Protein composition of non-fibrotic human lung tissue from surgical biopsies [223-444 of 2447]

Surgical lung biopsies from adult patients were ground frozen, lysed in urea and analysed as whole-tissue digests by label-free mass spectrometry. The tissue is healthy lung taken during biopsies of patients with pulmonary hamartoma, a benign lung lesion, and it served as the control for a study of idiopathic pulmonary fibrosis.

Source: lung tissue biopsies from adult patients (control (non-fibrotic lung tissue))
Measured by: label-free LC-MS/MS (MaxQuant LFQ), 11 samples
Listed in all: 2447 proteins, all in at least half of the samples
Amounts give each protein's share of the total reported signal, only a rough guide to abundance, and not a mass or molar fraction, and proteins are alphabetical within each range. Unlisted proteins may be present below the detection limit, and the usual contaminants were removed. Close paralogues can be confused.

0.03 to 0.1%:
gene	protein
A1BG	Alpha-1B-glycoprotein
ACAT1	Acetyl-CoA acetyltransferase, mitochondrial
ACO2	Aconitate hydratase, mitochondrial
ACTR3	Actin-related protein 3
ADD1	Alpha-adducin
ADH5	Alcohol dehydrogenase class-3
ADIRF	Adipogenesis regulatory factor
AGRN	Agrin
AKAP12	A-kinase anchor protein 12
AKR1A1	Aldo-keto reductase family 1 member A1
AKR1B1	Aldo-keto reductase family 1 member B1
ALDH9A1	4-trimethylaminobutyraldehyde dehydrogenase
ANK1	Ankyrin-1
ANXA11	Annexin A11
APOA2	Apolipoprotein A-II
APOH	Beta-2-glycoprotein 1
ARF1/ARF3	ADP-ribosylation factor 1
ARPC1B	Actin-related protein 2/3 complex subunit 1B
ARPC2	Actin-related protein 2/3 complex subunit 2
ATP1A1	Sodium/potassium-transporting ATPase subunit alpha-1
ATP5PD	ATP synthase peripheral stalk subunit d, mitochondrial
B2M	Beta-2-microglobulin
BCAP31	B-cell receptor-associated protein 31
CANX	Calnexin
CAPN2	Calpain-2 catalytic subunit
CAPNS1	Calpain small subunit 1
CAPZA1	F-actin-capping protein subunit alpha-1
CAPZB	F-actin-capping protein subunit beta
CAST	Calpastatin
CBR1	Carbonyl reductase [NADPH] 1
CCT2	T-complex protein 1 subunit beta
CCT5	T-complex protein 1 subunit epsilon
CCT8	T-complex protein 1 subunit theta
CD59	CD59 glycoprotein
CDC42	Cell division control protein 42 homolog
CKAP4	Cytoskeleton-associated protein 4
CKB	Creatine kinase B-type
CLIC1	Chloride intracellular channel protein 1
CLIC4	Chloride intracellular channel protein 4
CNDP2	Cytosolic non-specific dipeptidase
CNN1	Calponin-1
CNN2	Calponin-2
COL12A1	Collagen alpha-1(XII) chain
COL18A1	Collagen alpha-1(XVIII) chain
COL5A2	Collagen alpha-2(V) chain
COMT	Catechol O-methyltransferase
CORO1A	Coronin-1A
CORO1C	Coronin-1C
CRIP1	Cysteine-rich protein 1
CSTB	Cystatin-B
CTNNA1	Catenin alpha-1
CTSB	Cathepsin B
CYB5A	Cytochrome b5
DBI	Acyl-CoA-binding protein
DDAH1	N(G),N(G)-dimethylarginine dimethylaminohydrolase 1
DDX17	Probable ATP-dependent RNA helicase DDX17
DPT	Dermatopontin
DSTN	Destrin
EEF1D	Elongation factor 1-delta
EEF1G	Elongation factor 1-gamma
EFEMP1	EGF-containing fibulin-like extracellular matrix protein 1
EHD1	EH domain-containing protein 1
EHD4	EH domain-containing protein 4
EIF4A1	Eukaryotic initiation factor 4A-I
EIF5A/EIF5AL1	Eukaryotic translation initiation factor 5A-1
EPB41L2	Band 4.1-like protein 2
EPHX1	Epoxide hydrolase 1
ESD	S-formylglutathione hydrolase
EVPL	Envoplakin
F13A1	Coagulation factor XIII A chain
F2	Prothrombin
FARSB	Phenylalanine--tRNA ligase beta subunit
FASN	Fatty acid synthase
FBLN1	Fibulin-1
FBP1	Fructose-1,6-bisphosphatase 1
FERMT2	Fermitin family homolog 2
FKBP1A	Peptidyl-prolyl cis-trans isomerase FKBP1A
FSCN1	Fascin
GLO1	Lactoylglutathione lyase
GNB1	Guanine nucleotide-binding protein G(I)/G(S)/G(T) subunit beta-1
GNB2	Guanine nucleotide-binding protein G(I)/G(S)/G(T) subunit beta-2
GPI	Glucose-6-phosphate isomerase
GSTO1	Glutathione S-transferase omega-1
H1-0	Histone H1.0
H1-5	Histone H1.5
HADHA	Trifunctional enzyme subunit alpha, mitochondrial
HADHB	Trifunctional enzyme subunit beta, mitochondrial
HBG1	Hemoglobin subunit gamma-1
HINT1	Adenosine 5'-monophosphoramidase HINT1
HLA-A	HLA class I histocompatibility antigen, A alpha chain
HMGB2	High mobility group protein B2
HNRNPA1/HNRNPA1L2	Heterogeneous nuclear ribonucleoprotein A1
HNRNPA3	Heterogeneous nuclear ribonucleoprotein A3
HNRNPC	Heterogeneous nuclear ribonucleoproteins C1/C2
HNRNPD	Heterogeneous nuclear ribonucleoprotein D0
HNRNPF	Heterogeneous nuclear ribonucleoprotein F
HNRNPM	Heterogeneous nuclear ribonucleoprotein M
HNRNPR	Heterogeneous nuclear ribonucleoprotein R
HP1BP3	Heterochromatin protein 1-binding protein 3
HRG	Histidine-rich glycoprotein
HSPA9	Stress-70 protein, mitochondrial
IDH1	Isocitrate dehydrogenase [NADP] cytoplasmic
IDH2	Isocitrate dehydrogenase [NADP], mitochondrial
IGHG4	Immunoglobulin heavy constant gamma 4
ILF3	Interleukin enhancer-binding factor 3
ILK	Scaffold protein ILK
ITGA1	Integrin alpha-1
ITIH1	Inter-alpha-trypsin inhibitor heavy chain H1
ITIH2	Inter-alpha-trypsin inhibitor heavy chain H2
ITIH4	Inter-alpha-trypsin inhibitor heavy chain H4
JCHAIN	Immunoglobulin J chain
KCTD12	BTB/POZ domain-containing protein KCTD12
KHSRP	Far upstream element-binding protein 2
KNG1	Kininogen-1
KPNB1	Importin subunit beta-1
LAMA3	Laminin subunit alpha-3
LAMA4	Laminin subunit alpha-4
LAMB1	Laminin subunit beta-1
LAMB3	Laminin subunit beta-3
LASP1	LIM and SH3 domain protein 1
LDHB	L-lactate dehydrogenase B chain
LMNB1	Lamin-B1
LRP1	Prolow-density lipoprotein receptor-related protein 1
LTBP2	Latent-transforming growth factor beta-binding protein 2
MACF1	Microtubule-actin cross-linking factor 1, isoforms 1/2/3/4/5
MACROH2A1	Core histone macro-H2A.1
MDH1	Malate dehydrogenase, cytoplasmic
MDH2	Malate dehydrogenase, mitochondrial
MYL12A/MYL12B	Myosin regulatory light chain 12A
MYL9	Myosin regulatory light polypeptide 9
MYLK	Myosin light chain kinase, smooth muscle
MYOF	Myoferlin
NAPSA	Napsin-A
NCL	Nucleolin
NID2	Nidogen-2
NME1	Nucleoside diphosphate kinase A
NPC2	NPC intracellular cholesterol transporter 2
NPM1	Nucleophosmin
NUMA1	Nuclear mitotic apparatus protein 1
OLFML1	Olfactomedin-like protein 1
PALLD	Palladin
PALM2AKAP2	PALM2-AKAP2 fusion protein
PCBP1	Poly(rC)-binding protein 1
PCYOX1	Prenylcysteine oxidase 1
PDCD6IP	Programmed cell death 6-interacting protein
PDIA4	Protein disulfide-isomerase A4
PDIA6	Protein disulfide-isomerase A6
PDLIM2	PDZ and LIM domain protein 2
PECAM1	Platelet endothelial cell adhesion molecule
PGD	6-phosphogluconate dehydrogenase, decarboxylating
PGM1	Phosphoglucomutase-1
PHB1	Prohibitin 1
PHB2	Prohibitin-2
PIGR	Polymeric immunoglobulin receptor
PLS3	Plastin-3
PPP2R1A	Serine/threonine-protein phosphatase 2A 65 kDa regulatory subunit A alpha isoform
PRX	Periaxin
PSME1	Proteasome activator complex subunit 1
PYGB	Glycogen phosphorylase, brain form
RAB11B/RAB11A	Ras-related protein Rab-11B
RAB1B	Ras-related protein Rab-1B
RAC1/RAC3	Ras-related C3 botulinum toxin substrate 1
RACK1	Small ribosomal subunit protein RACK1
RAN	GTP-binding nuclear protein Ran
RANBP2	E3 SUMO-protein ligase RanBP2
RAP1B/RAP1BL	Ras-related protein Rap-1b
RBMX	RNA-binding motif protein, X chromosome
RDX	Radixin
RHOA	Transforming protein RhoA
RPL7A	Large ribosomal subunit protein eL8
RPN1	Dolichyl-diphosphooligosaccharide--protein glycosyltransferase subunit 1
RPS18	Small ribosomal subunit protein uS13
RPS3	Small ribosomal subunit protein uS3
RPS3A	Small ribosomal subunit protein eS1
RPSA	Small ribosomal subunit protein uS2
RRBP1	Ribosome-binding protein 1
RTN4	Reticulon-4
S100A11	Protein S100-A11
S100A4	Protein S100-A4
SAMHD1	Deoxynucleoside triphosphate triphosphohydrolase SAMHD1
SARG	Specifically androgen-regulated gene protein
SCAMP1	Secretory carrier-associated membrane protein 1
SEPTIN11	Septin-11
SEPTIN2	Septin-2
SEPTIN7	Septin-7
SERPINB1	Leukocyte elastase inhibitor
SERPINH1	Serpin H1
SFPQ	Splicing factor, proline- and glutamine-rich
SLC25A3	Solute carrier family 25 member 3
SLC25A6	ADP/ATP translocase 3
SNCA	Alpha-synuclein
SOD3	Extracellular superoxide dismutase [Cu-Zn]
SQOR	Sulfide:quinone oxidoreductase, mitochondrial
STIP1	Stress-induced-phosphoprotein 1
STOM	Stomatin
SULT1A1	Sulfotransferase 1A1
SUSD2	Sushi domain-containing protein 2
TALDO1	Transaldolase
TGFBI	Transforming growth factor-beta-induced protein ig-h3
TJP1	Tight junction protein 1
TPM3	Tropomyosin alpha-3 chain
TPPP3	Tubulin polymerization-promoting protein family member 3
TUBA4A	Tubulin alpha-4A chain
TUBB8	Tubulin beta-8 chain
TUFM	Elongation factor Tu, mitochondrial
TXN	Thioredoxin
TXNDC5	Thioredoxin domain-containing protein 5
UBA1	Ubiquitin-like modifier-activating enzyme 1
USP7	Ubiquitin carboxyl-terminal hydrolase 7
UTRN	Utrophin
VAT1	Synaptic vesicle membrane protein VAT-1 homolog
VDAC1	Non-selective voltage-gated ion channel VDAC1
VDAC2	Non-selective voltage-gated ion channel VDAC2
XRCC5	X-ray repair cross-complementing protein 5
XRCC6	X-ray repair cross-complementing protein 6
YWHAG	14-3-3 protein gamma
YWHAH	14-3-3 protein eta
YWHAQ	14-3-3 protein theta
ZYX	Zyxin

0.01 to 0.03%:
gene name	protein name
IFI30	Gamma-interferon-inducible lysosomal thiol reductase
PPA1	Inorganic pyrophosphatase
SERPINA3	Alpha-1-antichymotrypsin